**Phosphoinositide phospholipase C (Plch1), Rattus norvegicus**

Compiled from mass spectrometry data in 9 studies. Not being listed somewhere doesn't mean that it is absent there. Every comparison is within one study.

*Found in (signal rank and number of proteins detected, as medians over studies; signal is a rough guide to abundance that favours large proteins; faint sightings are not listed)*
* prostate; no. 980 of 3900 (1 study)
* heart; no. 1800 of 4400 (2 studies, 1400 to 2200)
* neurointermediate lobe of pituitary; no. 3100 of 7400 (2 studies, 2300 to 3900)
* liver; no. 2200 of 3400 (1 study)
* hippocampus; no. 3600 of 6700 (2 studies, 1600 to 5600)

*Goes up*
* bile acid diet (1% w/w, 10 days) vs control diet [colonic epithelial cells isolated from male Wistar Munich rats]: 1.3-fold (n=5)
* pregnancy (day 18 of gestation) vs non-pregnant [liver of adult female Wistar rats]: 1.6-fold (n=7)